**Vps13d – Vacuolar protein sorting 13D, Mus musculus**

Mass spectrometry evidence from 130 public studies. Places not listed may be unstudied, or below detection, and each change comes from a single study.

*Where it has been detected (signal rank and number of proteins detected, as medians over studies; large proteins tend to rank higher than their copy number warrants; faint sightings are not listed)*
peritoneal fluid — rank 66 of 160 (1 study)
MIN6 cells — rank 970 of 8300 (1 study)
thalamus — rank 1400 of 8800 (1 study)
Hoxb8-derived neutrophils — rank 940 of 3900 (1 study)
cortex — rank 850 of 2500 (1 study)
bEnd.3 cells — rank 1600 of 5600 (1 study)
cortical neurons — rank 1900 of 7300 (2 studies, 1800 to 2100)
cardiomyocytes — rank 1700 of 5500 (1 study)
prefrontal cortex — rank 2300 of 6200 (3 studies, 1600 to 2600)
B cells — rank 2700 of 7500 (1 study)
right ventricle — rank 2200 of 5100 (1 study)
kidney — rank 2500 of 6200 (6 studies, 980 to 4400)
left atrium — rank 2400 of 5500 (1 study)
forebrain — rank 2800 of 7600 (1 study)
adipose tissue — rank 2600 of 6500 (1 study)
hepatocytes — rank 2900 of 7700 (2 studies, 1600 to 4200)
brain — rank 2500 of 5900 (18 studies, middle half 1500 to 3400)
heart — rank 2200 of 4400 (12 studies, middle half 1800 to 2500)
ileum — rank 2100 of 3800 (2 studies, 200 to 3900)
liver — rank 2600 of 5700 (24 studies, middle half 1600 to 3400)
primary neurons — rank 3200 of 9200 (1 study)
left ventricle — rank 2400 of 4900 (1 study)
glomeruli — rank 3400 of 9700 (1 study)
testis — rank 3200 of 8600 (3 studies, 600 to 5100)
right atrium — rank 2600 of 5500 (1 study)
hippocampus — rank 2900 of 6500 (11 studies, middle half 2500 to 3700)
retina — rank 2500 of 4400 (2 studies, 2000 to 2900)
cerebellum — rank 3200 of 6700 (2 studies, 3100 to 3200)
dentate gyrus — rank 2700 of 4700 (1 study)
lung — rank 3200 of 6600 (4 studies, 2400 to 4100)
mini-oocytes — rank 3100 of 6000 (1 study)
hippocampal neurons — rank 3600 of 8000 (1 study)
quadriceps muscle — rank 2700 of 4000 (1 study)
cortical astrocytes — rank 3400 of 6500 (1 study)
spinal cord stem cell cultures — rank 3000 of 4900 (1 study)
full-grown oocytes — rank 2800 of 4200 (1 study)
embryonic stem cells — rank 3700 of 7200 (1 study)
gonadal adipose tissue — rank 3500 of 6400 (1 study)
striatum — rank 3700 of 7200 (2 studies, 2900 to 4600)
brain endothelial cells — rank 3800 of 7200 (1 study)
kidney glomerulus — rank 4200 of 8800 (1 study)
colon — rank 3900 of 7500 (1 study)
proximal colon — rank 3500 of 5900 (1 study)
CD8+ T cells — rank 4000 of 7900 (1 study)
spermatogonia — rank 3100 of 4600 (1 study)
kidney tubules — rank 3500 of 6100 (2 studies, 3200 to 3900)
spleen — rank 3700 of 6300 (4 studies, 1100 to 4400)
astrocytes — rank 3700 of 6200 (1 study)
distal colon — rank 3600 of 6000 (1 study)
microglia — rank 3400 of 5200 (1 study)
hypothalamus — rank 3400 of 5000 (2 studies, 2600 to 4100)
activated B cells — rank 4300 of 7800 (2 studies, 3800 to 4700)
Th2 cells — rank 4100 of 7200 (2 studies, 3700 to 4500)
stomach — rank 4100 of 7100 (1 study)
NSC-34 cells — rank 3900 of 6300 (1 study)
IMG microglial cells — rank 4400 of 7800 (2 studies, 4000 to 4800)
small intestine — rank 3600 of 5200 (1 study)
embryonic fibroblasts — rank 4800 of 9000 (1 study)
large intestine — rank 4300 of 7300 (1 study)
N9 microglia — rank 4000 of 6300 (1 study)
Ba/F3 cells — rank 3800 of 5700 (1 study)
subcutaneous white adipose tissue — rank 4000 of 6100 (1 study)
thoracic aorta — rank 4700 of 7900 (1 study)
bone marrow — rank 4200 of 6200 (1 study)
fibroblasts — rank 5000 of 7900 (1 study)
intestinal epithelial cells — rank 4900 of 7300 (1 study)
CD4+ T cells — rank 4900 of 7100 (1 study)
bone marrow-derived macrophages — rank 4900 of 7100 (2 studies, 4200 to 5700)

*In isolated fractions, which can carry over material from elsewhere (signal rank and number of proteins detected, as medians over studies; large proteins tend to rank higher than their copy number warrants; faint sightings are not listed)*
cerebral cortex, synaptoneurosomes — rank 840 of 8600 (1 study)
heart left ventricle, soluble fraction — rank 630 of 3800 (1 study)
brain and spinal cord, myelin — rank 1000 of 4400 (1 study)
cerebral cortex, synaptosomes — rank 1800 of 8100 (1 study)
hippocampus, synaptosomes — rank 1800 of 8100 (1 study)
cerebral cortex, cytosol — rank 2000 of 8200 (1 study)
hippocampus, cytosol — rank 2000 of 7800 (1 study)

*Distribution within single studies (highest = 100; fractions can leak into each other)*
skeletal muscle 100, heart 32, brain 25, kidney 22, down to spleen 15

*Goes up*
TLR9 ligand added vs none, in wild-type B cells stimulated with anti-IgM and anti-CD40 [splenic CD23+ B cells from mice, purified and stimulated in vitro]: 1.5× (n=4)
TLR9 ligand added vs none, in Rock1 knockout B cells stimulated with anti-IgM and anti-CD40 [splenic CD23+ B cells from mice, purified and stimulated in vitro]: 1.4× (n=4)
FOXK1 overexpression vs empty vector, both activated with CD3/CD28 for 48 h [primary CD4+ T cells from mice transduced with a Foxk1 vector vs primary CD4+ T cells from mice transduced with an empty vector]: 1.7× (n=4)
4 weeks vs 1 week of age [kidney of C57BL/6J mice]: 2.2× (n=10)
ERK inhibitor (24 h) vs DMSO [primary myoblasts isolated from mouse gastrocnemius muscle and expanded in culture]: 4.5× (n=3)
Ube2h conditional knockout (Vav1-Cre) vs wild type [sorted blood reticulocytes of mice]: 1.4× (n=3)

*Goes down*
activated vs naive [primary B cells from mouse lymph nodes]: 2.4× (n=3)
LPS and IL-4 (24 h) vs naive [CD19+ B cells sorted from lymph nodes of adult C57BL/6 mice]: 1.7× (n=3)
anti-CD40 (40 h) vs naive [B cells purified from lymph nodes of adult C57BL/6 mice]: 2.9× (n=3)
anti-IgM (40 h) vs naive [B cells purified from lymph nodes of adult C57BL/6 mice]: 6.2× (n=3)
CYLD-deficient vs wild-type, day 3 of reprogramming [mouse embryonic fibroblasts and early iPSC colonies during reprogramming with Yamanaka factors]: 1.6× (n=3)
200 nM halofuginone (5 h) vs untreated, in eIF2α S/S cells [mouse embryonic fibroblasts with wild-type eIF2α (S/S)]: 1.5× (n=2)
heterozygous Chchd10 mutant knock-in vs wild type [heart tissue of mice]: 1.7× (n=4)

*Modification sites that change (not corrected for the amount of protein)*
S1039 phosphorylation (B1ART2): LY2090314 (100 nM, 20 min) vs DMSO [mouse 3T3-L1 adipocytes differentiated in culture]: 3.8× lower (n=4)
S1725 phosphorylation (B1ART2): TNF vs untreated, both unstimulated [mouse 3T3-L1 adipocytes differentiated in culture]: 2.8× lower (n=4)
S2435 phosphorylation (B1ART2): chronic insulin vs untreated, both insulin-stimulated [mouse 3T3-L1 adipocytes differentiated in culture]: 2.2× lower (n=4)
S2435 phosphorylation (B1ART2): TNF vs untreated, both insulin-stimulated [mouse 3T3-L1 adipocytes differentiated in culture]: 1.6× lower (n=4)
S2455 phosphorylation (B1ART2): high KCl (56 mM, 5 min) vs low KCl (5.6 mM, 5 min) [cultured hippocampal neurons from mouse embryos (DIV21)]: 1.3× higher (n=4)
T1756 and/or S1760 phosphorylation (B1ART1): insulin stimulation vs no insulin, both untreated [3T3-L1 adipocytes differentiated in culture from fibroblasts]: 2.9× higher (n=4)
T1756 and/or S1760 phosphorylation (B1ART1): JAK2 V617F vs wild-type JAK2, both untreated [mouse Ba/F3 pro-B cells expressing JAK2]: 1.7× higher (n=4)
T1756 and/or S1760 phosphorylation (B1ART1): EPO vs untreated, wild-type JAK2 [mouse Ba/F3 pro-B cells expressing JAK2]: 1.9× higher (n=4)
T1756 and/or S1760 phosphorylation (B1ART1): ruxolitinib and EPO vs EPO alone, wild-type JAK2 [mouse Ba/F3 pro-B cells expressing JAK2]: 1.6× lower (n=4)
T1762 phosphorylation (B1ART2): TNF vs untreated, both insulin-stimulated [mouse 3T3-L1 adipocytes differentiated in culture]: 1.8× lower (n=4)